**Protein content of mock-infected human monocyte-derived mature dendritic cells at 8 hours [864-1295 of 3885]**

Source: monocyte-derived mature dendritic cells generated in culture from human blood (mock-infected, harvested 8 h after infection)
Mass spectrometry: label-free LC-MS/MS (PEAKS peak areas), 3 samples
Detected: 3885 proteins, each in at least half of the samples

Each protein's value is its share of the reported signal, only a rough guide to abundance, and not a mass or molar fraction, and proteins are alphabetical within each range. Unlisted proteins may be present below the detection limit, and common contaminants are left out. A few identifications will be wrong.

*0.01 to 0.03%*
AARS1
ABCE1
ABCF3
ABHD14B
ABRACL
ACAA1
ACAT1
ACOT7
ACOX1
ACSL4
ACTL6A
ACTN1
ADGRE5
ADSS2
AGFG1
AGK
ALCAM
ALDH16A1
ALDH3A2
AMPD2
ANKFY1
ANP32E
AP1G1
AP2A2
AP2B1
AP2S1
APBB1IP
API5
ARF5
ARF6
ARHGEF1
ARID1B
ARL8A
ARPP19
ARRB2
ATP13A1
ATP1B1
ATP6V1D
ATP6V1F
ATRX
BPNT1
BTF3L4
BUB3
C17orf49
CAPRIN1
CASP7
CBR3
CBX3
CCAR2
CCT3
CD276
CHORDC1
CISD2
CLINT1
CLTB
COLGALT1
COPS2
COPS3
COPS4
CPNE1
CPNE3
CPPED1
CPVL
CRKL
CRYZ
CRYZL1
CSDE1
CSE1L
CSF2RA
CSNK2A1
CSNK2B
CSRP1
CTBP1
CTNNA1
CTSC
CTSH
CYB5B
CYC1
CYFIP1
CYP27A1
CZIB
DARS2
DCK
DDAH2
DDB1
DDI2
DDX1
DDX39B
DDX5
DDX6
DERA
DHCR24
DHX15
DIAPH1
DLAT
DNAJA1
DNAJA2
DNPH1
DOCK10
DOCK2
DOK2
DPP7
DST
DUSP3
DYNC1LI1
DYNLL1
ECI1
EEA1
EFTUD2
EIF1
EIF2S2
EIF2S3
EIF3B
EIF3C
EIF3G
EIF3H
EIF3K
EIF3L
EIF3M
EIF4A2
EIF4A3
EIF5
ELMO1
EMD
EPHX1
ERAP2
ERGIC1
EVI2B
DUF3456 domain-containing protein (F8W031)
FAM120A
FAU
FDFT1
FKBP15
FKBP4
FLNB
FMNL1
FUBP3
G3BP1
G3BP2
GALK1
GBP1
GCN1
GET3
GGCT
GK
GLRX3
GMFG
GMPPB
GNAI3
GNAQ
GNAS
GNB4
GORASP2
GOT1
GPD2
GPX4
GRHPR
GSPT2
GSS
GYG1
DnaJ homolog subfamily C member 14 (H0YHG0)
H1-10
HADH
HIBADH
HMGCL
HN1L
HNMT
HNRNPH3
HPCAL1
HSD11B1
HSDL2
HTATIP2
IARS
IDH3G
IL16
IMPA1
INF2
IPO7
IQGAP2
IRF5
IST1
ITGB2
ITPK1
KIAA1671
KIF2A
KLC1
KPNA4
KTN1
LARS1
LIMS1
LMNB2
LONP1
LPP
LRRC47
LSM2
LYN
MALT1
MAP1S
MARS1
MCTS1
MESD
MFN2
MOB3A
MOGS
MREG
MYO18A
NADSYN1
NDRG1
NDUFA10
NDUFS1
NGLY1
NIPSNAP2
NIT2
NME1
NMT1
NNT
NR4A3
NRBP1
NSDHL
NSFL1C
NSUN2
NT5C2
NUCB1
NUDC
NUDT21
NUDT5
OLA1
OXSR1
PABPN1
PADI2
PAICS
PARVG
PBX2
PC
PCK2
PDCD10
PDCL3
PDLIM5
PEDS1-UBE2V1
PFDN2
PFDN4
PGRMC1
PHB1
PHGDH
PICALM
PIP4K2C
PITPNA
PLBD1
PLCG2
PLEKHO2
PLP2
PLPBP
PMM2
POR
PPA2
PPCS
PPM1A
PPM1F
PPP1R9B
PRCP
PRDX2
PRKACA
PRKDC
PRPF19
PRPF8
PSAT1
PSMB6
PSMB7
PSMC1
PSMC4
PSMD10
PSMD13
PSMD14
PSMD6
PSMD8
PSMD9
PTBP3
PTPA
PTPRE
PYGL
PYM1
RAB21
RAB31
RAB5A
RALB
RANGAP1
RAP2B
RBBP4
RBM14
RBM8A
RCC2
RCSD1
RDH11
RECQL
RHOC
RHOF
RNF213
RO60
RPA2
RPL23
RPL29
RPL37A
RPLP0
RPS21
RPS23
RPS29
RPS6
RPS6KA3
RTCB
RUVBL1
SACM1L
SAR1A
SASH3
SCAMP2
SCAMP3
SCFD1
SCPEP1
SDHB
SEC13
SEC23A
SEC24C
SEC24D
SEC61A1
SEPT11
SERPINB2
SERPINB8
SF1
SF3A1
SF3A3
SF3B2
SF3B3
SFXN3
SGTA
SH3KBP1
SHMT2
SHTN1
SLC16A3
SLC25A1
SLC25A11
SLC44A1
SMAP
SMAP2
SNRNP70
SNRPA1
SNRPC
SNRPD1
SNRPF
SNU13
SNX1
SNX3
SNX5
SNX9
SPCS2
SPCS3
SPINT1
SRGN
SRP68
SRP72
SRP9
SSR4
STAT1
STAT3
STAT6
STK10
STRAP
STT3A
STX12
SUCLA2
SUCLG2
SULT1A1
SWAP70
SYK
TAMALIN
TARS1
TBC1D4
TES
TFG
THEMIS2
THRAP3
TIMM13
TM9SF2
TM9SF3
TMED2
TMEM109
TMEM205
TMEM33
TNFAIP8
TOLLIP
TOM1
TOMM34
TPD52L2
TPP2
TRAFD1
TRAP1
TRIM25
TRMT6
TRPV2
TXN2
TXNL1
TYROBP
U2AF1
UBA6
UBAP2L
UBE2K
UBE2M
UBE2Z
UBR4
UPF1
UPP1
USP5
USP7
USP9X
VAC14
VAMP3
VAV2
VPS4B
VTA1
WASF2
WASHC5
WDFY4
XPO1
XRN1
ZMPSTE24

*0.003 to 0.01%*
DHRS11
FIS1
NUB1
PNPLA6
RTRAF
STT3B
TPM3
TTLL12
XPO7